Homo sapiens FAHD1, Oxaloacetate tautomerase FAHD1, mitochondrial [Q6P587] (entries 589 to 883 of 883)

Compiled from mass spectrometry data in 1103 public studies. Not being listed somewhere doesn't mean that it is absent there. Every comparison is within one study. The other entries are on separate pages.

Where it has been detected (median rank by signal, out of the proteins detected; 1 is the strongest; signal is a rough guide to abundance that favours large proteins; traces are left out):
OE33 cells  no. 2600 of 4600 (2 studies, 2200 to 3000)
AML cells  no. 2900 of 6000 (3 studies, 1000 to 3000)
pheochromocytoma cells  no. 2300 of 3600 (1 study)
cancer cell lines  no. 3200 of 6900 (2 studies, 3000 to 3300)
monocytes  no. 2400 of 3900 (1 study)
U251 cells  no. 2800 of 5400 (1 study)
neuroblastoma cells  no. 2400 of 3800 (1 study)
diffuse intrinsic pontine glioma cells  no. 2200 of 3300 (1 study)
MV4-11 cells  no. 3100 of 6300 (6 studies, 2300 to 4100)
hESC-derived organoids  no. 3200 of 7200 (1 study)
Ewing sarcoma xenograft tumors (Homo sapiens with Mus musculus)  no. 2900 of 5600 (1 study)
activated CD4+ T cells  no. 2300 of 3400 (1 study)
SIG-M5 cells  no. 2900 of 5800 (1 study)
UM-UC-3 cells  no. 2200 of 3100 (1 study)
SK-N-BE(2) cells (Homo sapiens with Human alphaherpesvirus 3)  no. 2900 of 5600 (1 study)
induced pluripotent stem cells  no. 3400 of 7700 (12 studies, middle half 2700 to 4100)
Caki-1 cells  no. 2300 of 3400 (1 study)
HBEC3-KT cells  no. 2600 of 4600 (1 study)
HFFF2 cells  no. 3200 of 6700 (1 study)
NLF cells  no. 2300 of 3600 (1 study)
gingival fibroblasts (Homo sapiens with Human alphaherpesvirus 1)  no. 2800 of 5200 (1 study)
Ewing sarcoma cells  no. 3400 of 7300 (1 study)
ME-1 cells  no. 3000 of 5800 (1 study)
ACHN cells  no. 2300 of 3400 (1 study)
NCI-H929 cells  no. 3600 of 8500 (1 study)
LUHMES cells  no. 2700 of 4700 (2 studies, 1900 to 3500)
HEL92.1.7 cells  no. 3000 of 5800 (1 study)
placental villi  no. 2300 of 3200 (1 study)
iPSC-derived cardioids  no. 2700 of 4600 (1 study)
HFF cells infected with parasites (Toxoplasma gondii with Homo sapiens)  no. 2500 of 4000 (1 study)
KG-1 cells  no. 3100 of 6000 (1 study)
intracellular in epithelial cells (Pseudomonas aeruginosa with Homo sapiens)  no. 2600 of 4200 (1 study)
PLB-985 cells  no. 3100 of 5900 (1 study)
brain organoids (Homo sapiens with Oropouche virus)  no. 2900 of 5200 (1 study)
hematopoietic stem cells  no. 2400 of 3500 (1 study)
GSC456 glioblastoma stem cells  no. 3400 of 7000 (1 study)
MDA-MB-468 cells  no. 3300 of 6700 (3 studies, 2300 to 6200)
LM3 cells  no. 2900 of 5300 (1 study)
A673 cells  no. 3100 of 5900 (2 studies, 2800 to 3400)
iPSC-derived podocytes  no. 2400 of 3400 (1 study)
LPS141 cells  no. 3300 of 6600 (1 study)
ChiPS4 cells  no. 2500 of 3900 (1 study)
vertebra  no. 3100 of 5700 (1 study)
tumor pericytes  no. 3100 of 5600 (1 study)
Huh7 cells (Homo sapiens with MERS coronavirus)  no. 3400 of 6900 (1 study)
iPSC-derived neural cells  no. 3800 of 8300 (1 study)
CCRF-CEM cells  no. 2500 of 3600 (1 study)
CaOV3 cells  no. 2900 of 5000 (1 study)
T-ALL cells  no. 3600 of 7500 (1 study)
ML-2 cells  no. 3200 of 5800 (1 study)
SK-HEP-1 cells  no. 2500 of 3600 (1 study)
PL-21 cells  no. 3200 of 5700 (1 study)
BJ-5ta cells  no. 3400 of 6400 (1 study)
OCI-AML5 cells  no. 3200 of 5900 (1 study)
HEL cells  no. 3100 of 5500 (1 study)
D283 Med cells  no. 4100 of 9600 (1 study)
WaGa cells (Homo sapiens with Merkel cell polyomavirus)  no. 2700 of 4200 (1 study)
bladder cancer cell lines  no. 3000 of 4900 (1 study)
TEX cells  no. 3500 of 6800 (1 study)
U937 cells  no. 3400 of 6400 (3 studies, 2700 to 5000)
CD4+ T cells  no. 3800 of 7700 (2 studies, 3500 to 4200)
fibroblasts (Homo sapiens with Murine respirovirus)  no. 3700 of 7300 (1 study)
1BR3-hTERT cells  no. 3800 of 7400 (1 study)
embryonic stem cells  no. 3900 of 8000 (4 studies, 1900 to 4700)
colorectal cancer organoids  no. 3500 of 6200 (1 study)
UT-7 cells  no. 3400 of 5900 (1 study)
THP-1 cells (Homo sapiens with Semliki Forest virus)  no. 3100 of 4900 (1 study)
Kasumi-1 cells  no. 3200 of 5000 (2 studies, 2800 to 3600)
JJN-3 cells  no. 4200 of 8400 (1 study)
EOL-1 cells  no. 3500 of 5900 (1 study)
skull  no. 3300 of 5100 (1 study)
HK-2 cells (Homo sapiens with Severe acute respiratory syndrome coronavirus 2)  no. 3000 of 4300 (1 study)
ERα-CALUX cells  no. 3200 of 4700 (1 study)
K562 cells  no. 3600 of 6100 (12 studies, middle half 3000 to 4000)
embryoid bodies  no. 3900 of 7200 (1 study)
ES-2 cells  no. 3200 of 4800 (1 study)
ovarian clear cell carcinoma cells  no. 3700 of 6100 (1 study)
HEK293T cells (Homo sapiens with Severe acute respiratory syndrome coronavirus 2)  no. 3400 of 5200 (1 study)
KM12L4a cells  no. 3600 of 5600 (1 study)
Mono-Mac-6 cells  no. 3700 of 6000 (1 study)
NALM-6 cells  no. 4400 of 8100 (1 study)
MM6 cells  no. 3700 of 5900 (1 study)
OVSAHO cells  no. 3500 of 5000 (1 study)
U1 cells (Homo sapiens with Human immunodeficiency virus 1)  no. 4000 of 6400 (1 study)
pleura  no. 3700 of 5500 (1 study)
RS4;11 cells  no. 3900 of 5800 (1 study)
patient-derived tumoroids  no. 4200 of 6600 (1 study)
MOLT-4 cells  no. 4000 of 6100 (1 study)
RC-K8 cells  no. 4700 of 7800 (1 study)
CD8+ CAR-T cells  no. 4400 of 6400 (1 study)
KM12 cells  no. 4600 of 6700 (1 study)
LM2 cells  no. 4900 of 7400 (1 study)
KCNR cells  no. 6000 of 8700 (1 study)

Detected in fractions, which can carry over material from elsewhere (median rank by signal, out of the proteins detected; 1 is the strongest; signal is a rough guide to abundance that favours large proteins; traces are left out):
MCF-7 cells, culture medium  no. 140 of 580 (1 study)
U2OS cells, mitochondrial membranes  no. 390 of 3600 (1 study)
umbilical vein endothelial cells, mitochondria (Homo sapiens with Acinetobacter baumannii)  no. 350 of 2600 (1 study)
HEK293T cells, mitochondria  no. 410 of 2800 (3 studies, 370 to 580)
K562 cells, mitochondria soluble fraction  no. 370 of 2200 (1 study)
SH-SY5Y cells, mitochondria  no. 470 of 3000 (1 study)
SW480 cells, culture medium  no. 810 of 5100 (1 study)
angular gyrus, Sarkosyl-soluble fraction  no. 740 of 4000 (1 study)
K562 cells, mitochondria  no. 650 of 3100 (1 study)
angular gyrus, sarkosyl-insoluble fraction  no. 1000 of 7500 (1 study)
HAP1 cells, mitochondria  no. 620 of 2700 (1 study)
hippocampus, lysis buffer extract  no. 780 of 4300 (1 study)
fibroblasts, mitochondria-enriched membranes  no. 660 of 3100 (1 study)
HEK293 cells, mitochondria  no. 640 of 2700 (6 studies, 400 to 1900)
pancreatic ductal adenocarcinoma cells, secretome  no. 700 of 3100 (1 study)
spinal cord, synaptoneurosomes  no. 1000 of 5500 (1 study)
liver, low-speed pellet  no. 850 of 3600 (1 study)
retina, lysis buffer extract  no. 960 of 4400 (1 study)
U2OS cells, mitochondria-enriched membranes  no. 900 of 3900 (1 study)
LS1034 cells, culture medium  no. 1100 of 5700 (1 study)
hippocampus, RIPA buffer extract  no. 1000 of 4200 (1 study)
PC-3 cells, membranes  no. 1100 of 4600 (1 study)
HEK293F cells, microsomes  no. 980 of 3500 (1 study)
retina, RIPA buffer extract  no. 1100 of 4600 (1 study)
white matter, extracellular vesicles  no. 1000 of 3500 (1 study)
LAPC-4 cells, extracellular vesicles  no. 1300 of 5600 (1 study)
cerebral cortex, synaptoneurosomes  no. 1500 of 5400 (1 study)
glioblastoma cells, mitochondria-associated membranes  no. 1800 of 7500 (1 study)
IMR-90 cells, soluble fraction  no. 1800 of 7100 (1 study)
engineered vascular tissue, soluble extract  no. 2100 of 8100 (1 study)
fibroblasts, organelles  no. 2000 of 6700 (1 study)

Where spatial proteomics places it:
mitochondrion  U2OS cells, NCI-H2009 cells, Flp-In 293 cells, MRC-5 cells, fibroblasts, HFFF2 cells, liver, HEK293 cells, SGBS adipocytes, iNeurons, iPSC-CMs, A549 cells

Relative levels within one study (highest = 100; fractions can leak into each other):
LCC2 cells 100, SK-BR-3 cells 81, MCF7 cells 56, HCC1954 cells 56, down to HCC1187 cells 33
HCC1419 cells 100, T47D cells 85, HCC38 cells 64, MCF7 cells 60, down to CAL-51 cells 39
cortical neurons 100, neural progenitor cells 35, induced pluripotent stem cells 30
hepatocytes 100, Kupffer cells 48, liver sinusoidal endothelial cells 14, hepatic stellate cells 13
foreskin fibroblasts 100, embryoid bodies 43, induced pluripotent stem cells 33
HT-29 cells 100, RKO cells 94, induced pluripotent stem cells 56
foreskin fibroblasts 100, embryoid bodies 60, embryonic stem cells 57
foreskin fibroblasts 100, embryoid bodies 69, embryonic stem cells 53
Caki-2 cells 100, ECRF24 cells 83, ACHN cells 73, Caki-1 cells 36, down to A-498 cells 32
SET-2 cells 100, NB4 cells 78, KG-1a cells 76, SD-1 cells 72, down to OCI-AML3 cells 21
G-361 cells 100, SK-MEL-3 cells 90, SK-MEL-1 cells 60, RPMI-7951 cells 49, down to A375 cells 41
TALL-104 cells 100, COG-LL-355h cells 82, MHH-CALL-4 cells 80, MOLT-13 cells 76, down to TANOUE cells 21
TT cells 100, KYSE-270 cells 76, SU.86.86 cells 35, COR-L24 cells 20
foreskin fibroblasts 100, 2102Ep cells 30, embryonic stem cells 11
NUGC cells 100, HFE cells 36, MKN cells 31
HUVEC 100, iPSC-derived endothelial cells 39, induced pluripotent stem cells 10
CAL-33 cells 100, SK-N-AS cells 61, HEK293T cells 39, Jurkat cells 24
RPE1 cells 100, U2OS cells 93, HCT116 cells 33, HEK293T cells 33
HepG2 cells 100, HLE cells 75, PLC/PRF/5 cells 64, HLF cells 63, down to HuH-6 cells 8
MCF7 cells 100, BLM cells 65, NCI-H2030 cells 60, SK-MEL-2 cells 53, down to K562 cells 20
AsPC-1 cells 100, HPAC cells 71, MIA PaCa-2 cells 47, Panc 10.05 cells 20, down to PANC-1 cells 17
HepG2 cells 100, HLE cells 75, PLC/PRF/5 cells 64, HLF cells 63, down to Huh-6 cells 8
astrocytes 100, GIN31 cells 73, GIN28 cells 60, GIN8 cells 31
astrocytes membranes 100, GIN28 cells membranes 75, GIN31 cells membranes 61, GIN8 cells membranes 35
NIH:OVCAR-3 cells 100, JHOC-5 cells 66, IGROV1 cells 49, SK-OV-3 cells 47, down to OVSAHO cells 19
NOMO-1 cells 100, K562 cells 50, MOLM-16 cells 18
terminal ileum 100, proximal colon 53, distal colon 49
fractions of MDA-MB-231 cells: motile vesicles 100, blebbisomes 42, large extracellular vesicles 20, small extracellular vesicles 2

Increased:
CR-1-31-B (10 nM, 36 h) vs DMSO — human A375 melanoma cells — 1.7-fold (n=4)
RTCB knockout vs non-targeting control, both pre-treated with interferon alpha — human A549 lung adenocarcinoma cells pre-treated with interferon alpha — 1.9-fold (n=4)
tazemetostat vs DMSO, wild-type HIV-1 infection — human CD4+ T cells infected in vitro with wild-type HIV-1 — 1.6-fold (n=6)
neurons vs neural progenitor cells — cortical neurons differentiated from human induced pluripotent stem cells vs neural progenitor cells differentiated from human induced pluripotent stem cells — 2.8-fold (n=6)
cortical organoids (IDMA medium) vs undifferentiated iPSCs — 10-week cortical organoids differentiated from human induced pluripotent stem cells vs human induced pluripotent stem cells (UCLiOO017-A-1 line) — 4-fold (n=3)
cortical organoids (BrainPhys medium) vs undifferentiated iPSCs — 10-week cortical organoids differentiated from human induced pluripotent stem cells vs human induced pluripotent stem cells (UCLiOO017-A-1 line) — 6.6-fold (n=3)
STM METTL3 inhibitor vs DMSO — cultured human cells — 2-fold (n=4)
120 days of differentiation vs undifferentiated stem cells — human neocortex-derived neuroepithelial stem cell cultures — 2.7-fold (n=2)
rosiglitazone vs solvent control — adipocytes differentiated in culture from stromal vascular fraction cells of human subcutaneous adipose tissue — 3-fold (n=7)
HSV-1 infection 72 h vs 0 h — human gingival fibroblasts cultured in vitro — 1.6-fold (n=3)
YRDC knockdown vs control knockdown, both in high threonine medium — human GSC456 glioblastoma stem cells — 1.3-fold (n=4)
hypoxia (1% O2, 1 week) vs normoxia (21% O2) — human HEK293 wild-type cells — 1.7-fold (n=3)
MG132 vs DMSO in cysteine-free medium — human HEK293T cells — 2.6-fold (n=4)
day 12 of HC3X differentiation vs day 0 undifferentiated — human induced pluripotent stem cells undergoing hepatogenic differentiation — 8-fold (n=4)
day 20 of HC3X differentiation vs day 0 undifferentiated — human induced pluripotent stem cells undergoing hepatogenic differentiation — 9.2-fold (n=4)
HNF4A SUMO consensus motif mutant (K365R, D367A) vs wild type, at day 9 — hepatic progenitor cells (day 9 of differentiation) derived from human embryonic stem cells — quantified only in Day 9 SUMO mutant (n=4)
narciclasine (24 h) vs DMSO — human HMC3 microglial cells — 2-fold (n=3)
Torin2 (24 h) vs DMSO — human HMC3 microglial cells — 2.3-fold (n=3)
PHD2 and GSTP1 double knockout vs control — human HT29 colorectal cancer cells — 1.6-fold (n=3)
MERS-CoV infection (24 h) vs mock — human Huh7 hepatoma cells — 1.3-fold (n=3)
dengue virus 2 infection vs mock, in empty-vector control cells — human Huh7.5 hepatoma cells transduced with lentivirus — 1.9-fold (n=5)
replicative senescent vs proliferative — NP-40-insoluble fraction of human IMR90 lung fibroblasts — 1.5-fold (n=4)
Inflachromene (5 days) vs untreated — proliferative early-passage human IMR90 lung fibroblasts — 1.6-fold (n=3)
induced hepatocytes vs iPSCs, both control — induced hepatocytes differentiated from human iPSCs in culture vs human induced pluripotent stem cells — 1.5-fold (n=5)
day 4 vs day 0 of neuronal differentiation — H9 human embryonic stem cells differentiating into induced neurons by NGN2 induction — 1.6-fold (n=2)
day 6 vs day 0 of neuronal differentiation — H9 human embryonic stem cells differentiating into induced neurons by NGN2 induction — 2.2-fold (n=2)
day 8 vs day 0 of neuronal differentiation — H9 human embryonic stem cells differentiating into induced neurons by NGN2 induction — 2.5-fold (n=2)
day 10 vs day 0 of neuronal differentiation — H9 human embryonic stem cells differentiating into induced neurons by NGN2 induction — 2.8-fold (n=2); this study has 7 more such comparisons
9 days of differentiation vs undifferentiated iPSCs — human iPSC-derived NGN2-induced glial-free excitatory neurons (igNeurons) differentiated from iPSCs — 4.7-fold (n=3)
day 40 neurons vs undifferentiated iPSCs — human iPSC-derived NGN2-induced glial-free excitatory neurons (igNeurons) differentiated from iPSCs — 11-fold (n=3)
day 7 of neuronal induction vs undifferentiated iPSCs — human iPSC-derived cells carrying doxycycline-inducible NGN2, cultured feeder-free — 2.9-fold (n=3)
day 14 of neuronal induction vs undifferentiated iPSCs — human iPSC-derived cells carrying doxycycline-inducible NGN2, cultured feeder-free — 3-fold (n=3)
day 60 vs day 5 of maturation, wild type — human iPSC-derived cardiomyocytes — 7.7-fold (n=3)
day 60 vs day 5 of maturation, cTnC D65A mutant — human iPSC-derived cardiomyocytes — 4.5-fold (n=3)
iPSC-derived endothelial cells (day 21) vs undifferentiated iPSCs — human iPSC-derived endothelial cells vs human induced pluripotent stem cells — 4.1-fold (n=3)
day 17 of differentiation vs day 0 — human induced pluripotent stem cells differentiated into keratinocytes in culture — 2.9-fold (n=5)
day 7 of neuronal differentiation vs undifferentiated iPSCs — human KOLF2.1J iPSCs differentiated into neurons in culture — 2.4-fold (n=5)
day 10 of neuronal differentiation vs undifferentiated iPSCs — human KOLF2.1J iPSCs differentiated into neurons in culture — 4.6-fold (n=5)
day 14 of neuronal differentiation vs undifferentiated iPSCs — human KOLF2.1J iPSCs differentiated into neurons in culture — 5.3-fold (n=5)
day 21 of neuronal differentiation vs undifferentiated iPSCs — human KOLF2.1J iPSCs differentiated into neurons in culture — 5.6-fold (n=5)
day 28 of neuronal differentiation vs undifferentiated iPSCs — human KOLF2.1J iPSCs differentiated into neurons in culture — 5.4-fold (n=5)
day 5 vs day 0 of doxycycline-induced NGN3 differentiation — human NGN3-inducible iPSC-derived neurons (NGN3m line) differentiated in culture — 3.5-fold (n=3)
day 5 vs day 3 of doxycycline-induced NGN3 differentiation — human NGN3-inducible iPSC-derived neurons (NGN3m line) differentiated in culture — 2.5-fold (n=3)
day 11 of differentiation vs day 0 iPSCs — human Ff-I01 iPSCs differentiated into hepatocyte-like cells in 2D culture — 1.6-fold (n=3)
day 13 of differentiation vs day 0 iPSCs — human Ff-I01 iPSCs differentiated into hepatocyte-like cells in 2D culture — 2.7-fold (n=3)
day 17 of differentiation vs day 0 iPSCs — human Ff-I01 iPSCs differentiated into hepatocyte-like cells in 2D culture — 8.6-fold (n=2)
day 21 of differentiation vs day 0 iPSCs — human Ff-I01 iPSCs differentiated into hepatocyte-like cells in 2D culture — 7.5-fold (n=3)
apical-out suspension culture vs Matrigel culture, both in differentiation medium for 6 days — human jejunal enteroids derived from adult stem cells — 2-fold (n=4)
differentiation day 1 (24 h) vs proliferating myoblasts (day -1) — immortalized human KM155C25 skeletal muscle satellite cells — 1.3-fold (n=3)
differentiation day 2 (48 h) vs proliferating myoblasts (day -1) — immortalized human KM155C25 skeletal muscle satellite cells — 1.3-fold (n=3)
differentiation day 3 (72 h) vs proliferating myoblasts (day -1) — immortalized human KM155C25 skeletal muscle satellite cells — 1.3-fold (n=3)
differentiation day 4 (96 h) vs proliferating myoblasts (day -1) — immortalized human KM155C25 skeletal muscle satellite cells — 1.4-fold (n=3)
apalutamide-resistant vs parental — human LNCaP prostate cancer cells grown as 3D organoids in matrix — 1.6-fold (n=4)
compound T (48 h) vs DMSO — human LNCaP cells — 1.5-fold (n=3)
day 15 of differentiation vs day 0, wild type — human LUHMES cells differentiated towards neurons in culture — 2.8-fold (n=3)
palbociclib (7 days) vs DMSO, in serum-containing medium — human MDA-MB-231 breast cancer cells — 1.4-fold (n=2)
palbociclib (7 days) vs DMSO, serum-free medium for the last 24 h — human MDA-MB-231 breast cancer cells — 1.4-fold (n=3)
palbociclib (7 days) vs DMSO — serum-free culture medium of human MDA-MB-231 breast cancer cells — 1.6-fold (n=3)
Plasmax vs DMEM culture medium — human MDA-MB-231BR breast cancer cells — quantified only in Plasmax (n=3)
doxycycline-induced EWSR1-FLI1 knockdown vs untreated — human MHH-ES-1 Ewing sarcoma cells with doxycycline-inducible EWSR1-FLI1 shRNA — 1.8-fold (n=3)
E14 (1 µM, 18 h) vs DMSO — human MM.1S multiple myeloma cells — 2.1-fold (n=4)
differentiation time point 10 vs time point 1 — human iPSC-derived patterned motor neurons — 3.4-fold (n=2)
day 10 vs day 1 of differentiation, with IGF1 — primary human myotubes differentiated in culture from skeletal muscle myoblasts in serum-free medium — 1.6-fold (n=4)
RMC-7977 (168 h) vs DMSO — human PANC-1 pancreatic cancer cells — 1.8-fold (n=3)
day 59 duct-like organoids vs day 13 pancreatic progenitors — pancreatic cells differentiated in vitro from human embryonic stem cell line HUES8 — 2.3-fold (n=3)
500 nM brequinar (7 days) vs DMSO — human PaTu-8902 pancreatic cancer cells — 1.7-fold (n=3)
5 uM brequinar (7 days) vs DMSO — human PaTu-8902 pancreatic cancer cells — 2-fold (n=3)
day 18 vs day 0 of neuronal induction, 3D culture — human ReNcell neural stem cells differentiated into neurons — 1.7-fold (n=2)
retinoic acid (7 days) vs vehicle — human SH-SY5Y neuroblastoma cells — 3.8-fold (n=3)
FT671 vs DMSO, undifferentiated — human SH-SY5Y neuroblastoma cells — 1.5-fold (n=3)
differentiation for 10 days vs undifferentiated, wild type — human SH-SY5Y neuroblastoma cells — 3.6-fold (n=3)
doxycycline-induced EWSR1-FLI1 knockdown vs untreated — human SK-ES-1 Ewing sarcoma cells with doxycycline-inducible EWSR1-FLI1 shRNA — 1.5-fold (n=3)
abrocitinib 4 weeks vs before treatment, lesional skin — skin tape strips from adults with moderate-to-severe atopic dermatitis, abrocitinib arm — 2.1-fold (n=11)
8 days vs 0 min of differentiation — human pluripotent stem cells differentiating into cerebral organoids — 1.4-fold (n=4)
MZ1-resistant vs parental — human SUM159 breast cancer cells — 2-fold (n=4)
oxaliplatin vs untreated, both with OGT knockdown — human SW620 colorectal cancer cells — 2.4-fold (n=3)
PMA-differentiated M0 macrophages vs undifferentiated THP-1 monocytes — PMA-differentiated human THP-1 macrophages vs human THP-1 cells — 4.6-fold (n=3)
DON plus prostratin vs untreated — human U937 promonocytic cells — 1.4-fold (n=3)
TBXT-inhibiting DARPin D4 vs control DARPin E3_5, both with non-targeting sgRNA — human UM-Chor1 chordoma cells expressing Cas9 — 1.6-fold (n=3)
TBXT-inhibiting DARPin D4 vs control DARPin E3_5, both with IGFBP3 knockout — human UM-Chor1 chordoma cells expressing Cas9 — 1.6-fold (n=3)
TA shRNA knockdown vs wild type (10 days) — human WaGa Merkel cell carcinoma cells — 1.7-fold (n=3)
etoposide-resistant WERI-ETOR vs parental WERI-RB1 — human WERI-RB1 retinoblastoma cells — 2.7-fold (n=5)

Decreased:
22Rv1 prostate cancer cells vs benign RWPE-1 cells, both in MEM — human 22Rv1 prostate cancer cells vs human RWPE-1 benign prostate epithelial cells — 1.8-fold (n=3)
EBV infection (2 days) vs uninfected — primary B cells isolated from human peripheral blood and cultured — 1.4-fold (n=3)
EBV infection (4 days) vs uninfected — primary B cells isolated from human peripheral blood and cultured — 1.7-fold (n=3)
EBV infection (7 days) vs uninfected — primary B cells isolated from human peripheral blood and cultured — 1.7-fold (n=3)
BT-549 triple-negative breast cancer cells vs non-tumorigenic MCF-10A cells — human BT-549 breast cancer cells vs human MCF-10A breast epithelial cells — 2.2-fold (n=9)
3D culture vs 2D culture — human C3A hepatocellular carcinoma cells — 1.9-fold (n=3)
hESC-macrophage engraftment vs no macrophages, day 14 — engineered cardiac microtissues from human embryonic stem cell-derived cardiomyocytes and fibroblasts — 1.6-fold (n=9)
90 days of differentiation vs undifferentiated stem cells — human neocortex-derived neuroepithelial stem cell cultures — 2.6-fold (n=3)
UVA irradiation (7 days) vs unirradiated — primary normal human epidermal keratinocytes (NHEK) expanded in culture — quantified only in control 7 d (n=3)
ATP5MG-tFT vs ILE-Deg-tFT expression — human HEK293 Flp-In T-REx cells — 1.7-fold (n=4)
COX6B1 knockout vs wild type — human HEK293 cells — 2.2-fold (n=3)
ATP5F1B knockout vs wild type — human HEK293 cells — 1.7-fold (n=3)
HNF4A DNA-binding domain deletion vs wild type, at day 16 — immature hepatocytes (day 16 of differentiation) derived from human embryonic stem cells — 2.4-fold (n=4)
iPSC 201B7 vs parental dermal fibroblasts — human induced pluripotent stem cells 201B7 vs human dermal fibroblasts HDF1388 in culture — 2-fold (n=3)
chronic BRAF-inhibitor resistant vs parental, both DMSO-treated — human K029A melanoma cells — 2.1-fold (n=3)
diabetic kidney disease vs non-diseased kidney — formalin-fixed paraffin-embedded kidney explant tissue from humans — 2-fold (n=5)
hepatocellular carcinoma tumor vs adjacent non-tumor tissue — liver tissue from patients with hepatocellular carcinoma — 1.9-fold (n=124)
hepatocellular carcinoma tumor vs matched adjacent non-tumor tissue — liver tissue of hepatocellular carcinoma patients — 1.7-fold (n=8)
MDA-MB-231 triple-negative breast cancer cells vs non-tumorigenic MCF-10A cells — human MDA-MB-231 breast cancer cells vs human MCF-10A breast epithelial cells — 16-fold (n=9)
pancreatic ductal adenocarcinoma vs normal — formalin-fixed paraffin-embedded pancreas tissue from people — 1.7-fold (n=9)
PC3 prostate cancer cells vs benign RWPE-1 cells, both in MEM — human PC3 prostate cancer cells vs human RWPE-1 benign prostate epithelial cells — 2.8-fold (n=3)
palbociclib alone (enlarged) vs palbociclib plus Torin1 for 6 days — human RPE1 cells arrested in G1 with palbociclib — 1.4-fold (n=3)
temozolomide for 6 days vs untreated — human U251 glioblastoma cells under continuous temozolomide treatment — 1.6-fold (n=5)

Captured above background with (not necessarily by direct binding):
UXT BioID vs EGFP BioID, starvation — streptavidin pull-downs of BioID-labelled proteins from human Flp-In T-REx 293 cells — quantified only in UXT starved (n=3)
PARP10 pull-down vs control pull-down — His-PARP10 pull-downs from human HCT116 cell lysate — 2.1-fold (n=4)
CPOX-HA pull-down vs mock — anti-HA pull-downs from human HEK293 cells — 6.3-fold (n=4)
AFG3L2-His pull-down vs cells without His-tagged bait — anti-His pull-downs from human HEK293T Flp-In T-REx cells after DSP cross-linking and digitonin lysis — 2.4-fold (n=4)
PRICKLE2 miniTurboID vs miniTurboID alone — streptavidin pull-downs of biotinylated proteins from human HEK293 T-REx cells expressing miniTurboID-V5 — 3.1-fold (n=5)
surface-biotinylated capture vs control capture, hypoxia — streptavidin pull-downs from patient-derived glioblastoma culture U3017MG — quantified only in Surface hypoxia (n=3)

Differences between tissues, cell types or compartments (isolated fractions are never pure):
embryonal carcinoma cells vs foreskin fibroblasts — Homo sapiens — 3.2-fold lower (n=3)
late vs early endosomes, infected without amphotericin B — Homo sapiens A549 cells — 2.6-fold higher (n=3)
blood outgrowth endothelial cells vs umbilical vein endothelial cells, both untreated — Homo sapiens — 1.8-fold higher (n=3)
density fraction 8 vs fraction 1 — extracellular vesicles isolated by density gradient from postmortem brain tissue of individuals with Alzheimer's disease — 6.2-fold higher (n=5)
membrane/organelle fraction vs cytosol, resting cells — Homo sapiens CD4+ T cells — 5.9-fold higher (n=3)
embryonic stem cells vs foreskin fibroblasts — Homo sapiens — 9.1-fold lower (n=3)
epithelium overlying fibroblastic foci vs IPF alveoli — laser-capture microdissected formalin-fixed lung tissue from humans — 4.9-fold lower (n=11)
fibroblasts vs embryonic stem cells — Homo sapiens — 3-fold higher (n=3)
fibroblasts vs iPSCs — Homo sapiens — 3.1-fold higher (n=3)
foreskin fibroblasts vs H9 embryonic stem cells — Homo sapiens — 1.8-fold higher (n=3)
foreskin fibroblasts vs HS980 embryonic stem cells — Homo sapiens — 1.8-fold higher (n=3)
immortalized HCMEC/D3 cells vs primary HBMVEC — Homo sapiens — 2.5-fold lower (n=3)
hepatic stellate cells vs hepatocytes — Homo sapiens — 5.5-fold lower (n=3)
HepG2 cells vs PH5CH hepatocytes — Homo sapiens — 3.4-fold higher (n=3)
HLE cells vs PH5CH hepatocytes — Homo sapiens — 2.5-fold higher (n=3)
HT-29 cells vs iPSCs — Homo sapiens — 1.8-fold higher (n=3)
Huh-7 Lunet hepatoma cells vs HEK293 cells — Homo sapiens — 1.6-fold higher (n=4)
HUVECs vs iPSCs — Homo sapiens — 10-fold higher (n=3)
hiPS cells vs HEK293 cells, both carrying inducible KRAB-dCas9 — Homo sapiens — 2.2-fold lower (n=3)
KURAMOCHI vs OVSAHO cells — Homo sapiens — 2-fold higher (n=6)
KURAMOCHI vs NIHOVCAR3 cells — Homo sapiens — 2.7-fold lower (n=6)
liver sinusoidal endothelial cells vs hepatocytes — Homo sapiens — 6.7-fold lower (n=3)
MoVes vs small EVs — extracellular vesicles from human MDA-MB-231 breast cancer cells — 52-fold higher (n=3)
hSYN1::dTomato+ neurons vs SOX2::EGFP+ progenitors at day 90 — Homo sapiens — 1.7-fold higher (n=3)
hSYN1::dTomato+ neurons vs SOX2::EGFP+ progenitors at day 120 — Homo sapiens — 1.6-fold higher (n=3)
RKO cells vs iPSCs — Homo sapiens — 1.7-fold higher (n=3)
extracellular vesicles vs whole cell lysate — Homo sapiens trophectoderm stem cells — 1.8-fold lower (n=6)
white matter vs cortex in control brain — laser-microdissected formalin-fixed post-mortem human brain tissue — 4.3-fold lower (n=3)

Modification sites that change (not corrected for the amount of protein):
K142 acetylation (Q6P587): HDAC3 knockout with catalytically inactive HDAC3 vs wild type — human HAP1 cells — 1.7-fold lower (n=3)
K77 acetylation (Q6P587): MS-275 (3 µM, 24 h) vs untreated — human HAP1 cells — 1.6-fold higher (n=3)
S37 phosphorylation (Q6P587): 10% serum (10 min) vs untreated — human ML-1 cells — 8.3-fold lower (n=4)